Fatty acids and anionic metabolites in fasting human plasma at baseline, usual physical activity arm (negative-ion LC-MS) (rows 1–160 of 320)

Fasting EDTA plasma was collected at baseline from asymptomatic adults at familial and genetic risk of Alzheimer's disease who were assigned to the usual-activity control arm of an exercise trial. Metabolites that ionize as anions, including free fatty acids, organic acids and conjugated compounds, were measured by reverse-phase LC-MS/MS in negative-ion mode after methanol extraction.

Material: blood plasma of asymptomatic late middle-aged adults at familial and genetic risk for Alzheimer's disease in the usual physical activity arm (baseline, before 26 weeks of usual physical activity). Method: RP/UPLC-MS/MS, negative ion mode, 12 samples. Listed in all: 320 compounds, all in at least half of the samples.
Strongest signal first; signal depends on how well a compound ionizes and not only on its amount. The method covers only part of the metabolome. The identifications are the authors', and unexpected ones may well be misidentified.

rank,molecule,found_in
1,Oleic acid or Vaccenic acid,12/12
2,Palmitic acid,12/12
3,Linoleic acid,12/12
4,Stearic acid,12/12
5,Citric acid,12/12
6,Palmitoleic acid,12/12
7,Myristic acid,12/12
8,p-Cresol sulfate,12/12
9,Uric acid,12/12
10,FA 18:3,12/12
11,Arachidonic acid,12/12
12,"1,5-Anhydroglucitol",12/12
13,Phenol sulfate,12/12
14,4-Methyl-2-oxopentanoic acid,12/12
15,FA 17:0,12/12
16,Pentadecanoic acid,12/12
17,Sulfate (tentative),12/12
18,FA 12:0,12/12
19,DHA,12/12
20,Aconitic acid,12/12
21,3-Methyl-2-oxopentanoic acid,12/12
22,FA 14:1,12/12
23,Hippuric acid,12/12
24,Indoxyl sulfate,12/12
25,FA 20:3,12/12
26,FA 20:1,12/12
27,DHEA sulfate,12/12
28,Androstenediol disulfate,12/12
29,FA 17:1,12/12
30,FA 22:5,12/12
31,LPC 16:0 (tentative),12/12
32,Phenylacetylglutamine,12/12
33,Pyroglutamic acid,12/12
34,FA 20:2,12/12
35,FA 22:4,10/12
36,Uridine,12/12
37,Malic acid,12/12
38,CMPF,12/12
39,2-Hydroxypalmitic acid,12/12
40,CMPF (tentative),12/12
41,Catechol sulfate,12/12
42,Hydroxy-CMPF (tentative),12/12
43,Androsterone sulfate,12/12
44,Oxalic acid,12/12
45,4-Methylcatechol sulfate,12/12
46,FA 15:0,12/12
47,N1-Methyl-2-pyridone-5-carboxamide,12/12
48,LPE 16:0,12/12
49,3-Methyl-2-oxobutanoic acid,12/12
50,Nervonic acid (tentative),12/12
51,FA 19:1,12/12
52,Pseudouridine,12/12
53,FA 10:0,12/12
54,Indolelactic acid,12/12
55,3-(4-Hydroxyphenyl)lactic acid,12/12
56,FA 20:0,12/12
57,3-Hydroxyoleic acid (tentative),12/12
58,4-Vinylphenol sulfate,12/12
59,MG 18:1,12/12
60,EPA,12/12
61,3-Methylhistidine,12/12
62,LPI 20:4 (tentative),12/12
63,2-Hydroxystearic acid,12/12
64,Epiandrosterone sulfate,12/12
65,Glycolithocholic acid sulfate (tentative),12/12
66,FA 16:2,12/12
67,LPI 18:0,12/12
68,Glycocholenic acid sulfate (tentative),12/12
69,Pregnenediol sulfate (tentative),12/12
70,FA 11:1,12/12
71,Behenic acid (tentative),12/12
72,4-Ethylphenyl sulfate,12/12
73,Glycerol,12/12
74,Octadecenedioic acid (tentative),12/12
75,4-Allylphenol sulfate,12/12
76,Thymol sulfate,12/12
77,Pantothenic acid,12/12
78,"5alpha-Androstane-3beta,17beta-diol disulfate",12/12
79,Methyl 4-hydroxybenzoate sulfate,12/12
80,Glycochenodeoxycholic acid,12/12
81,Guaiacol sulfate,12/12
82,Chenodeoxycholic acid,12/12
83,FA 12:1,11/12
84,LPI 18:2 (tentative),12/12
85,Phytanic acid,12/12
86,Glycodeoxycholic acid,12/12
87,Indoleacetic acid,12/12
88,"5,6-Dihydrouridine",12/12
89,4-Pyridoxic acid,12/12
90,MG 18:2,12/12
91,Deoxycholic acid,9/12
92,FA 12:2 (tentative),12/12
93,Nonadecanoic acid,12/12
94,Hypoxanthine,12/12
95,LPI 18:1 (tentative),12/12
96,Indolepropionic acid,12/12
97,Theophylline,10/12
98,"2,3-Dihydroxy-5-methylthio-4-pentenoic acid (tentative)",12/12
99,3-Methylxanthine,10/12
100,N-Acetylaspartic acid,12/12
101,LPE P-16:0 (tentative),12/12
102,16alpha-Hydroxy-DHEA 3-sulfate,12/12
103,7alpha-Hydroxy-3-oxo-4-cholestenoic acid,12/12
104,4-Hydroxychlorothalonil,12/12
105,FA 22:1,12/12
106,Taurocholenate sulfate (tentative),12/12
107,LPE 18:0 (tentative),12/12
108,Androstenediol monosulfate,12/12
109,FA 8:0,12/12
110,Stearidonic acid,12/12
111,2-Aminophenol sulfate,12/12
112,Taurolithocholic acid 3-sulfate,12/12
113,3-Hydroxytetradecanoic acid,12/12
114,N-Formylmethionine,12/12
115,6-Hydroxyindole sulfate,12/12
116,2-Hydroxyphytanic acid (tentative),12/12
117,1-Methylxanthine,10/12
118,Biliverdin,12/12
119,N-delta-Acetylornithine,12/12
120,FA 19:0,12/12
121,Tartronic acid,12/12
122,Cinnamoylglycine,11/12
123,"3beta,7alpha-Dihydroxy-5-cholestenoic acid",12/12
124,3-Hydroxyisovaleric acid,12/12
125,O-Sulfotyrosine,12/12
126,3-Hydroxyhippuric acid,12/12
127,Glycodeoxycholic acid sulfate,12/12
128,3-Methoxycatechol sulfate,12/12
129,"5alpha-Pregnane-3beta,20alpha-diol disulfate",12/12
130,3beta-Hydroxy-5-cholestenoic acid,12/12
131,LPI 16:0,12/12
132,Glycocholic acid,12/12
133,7-Methyluric acid,12/12
134,Cortisol,12/12
135,"1,7-Dimethyluric acid",10/12
136,4-Hydroxyphenylpyruvic acid,12/12
137,Octadecadienedioic acid (tentative),12/12
138,16-Hydroxypalmitic acid,12/12
139,3-Hydroxy-2-ethylpropionic acid,12/12
140,5-Methyluridine,12/12
141,S-Methylcysteine,12/12
142,2-Hydroxydecanoic acid,12/12
143,21-Hydroxypregnenolone disulfate,12/12
144,4-Hydroxyhippuric acid,12/12
145,Pregnenolone sulfate,12/12
146,3-Phenylpropanoic acid,11/12
147,9-Hydroxystearic acid,11/12
148,3-Hydroxypyridine sulfate,12/12
149,Phenyllactic acid,12/12
150,Paraxanthine,9/12
151,Octadecanedioic acid,12/12
152,FA 22:2,12/12
153,FA 6:0,12/12
154,3-Hydroxydodecanoic acid,12/12
155,3-Hydroxydecanoic acid,12/12
156,Taurodeoxycholic acid,12/12
157,Glycochenodeoxycholic acid sulfate,12/12
158,Kynurenic acid,12/12
159,3-Methylcatechol sulfate,12/12
160,13-HODE or 9-HODE,9/12

Long-chain non-esterified fatty acids such as oleic, palmitic, linoleic and stearic acid dominate. Below them are citrate, uric acid and microbially derived sulfate conjugates including p-cresol sulfate and indoxyl sulfate. Androgen-derived steroid sulfates such as DHEA sulfate and androstenediol disulfate are also readily detected.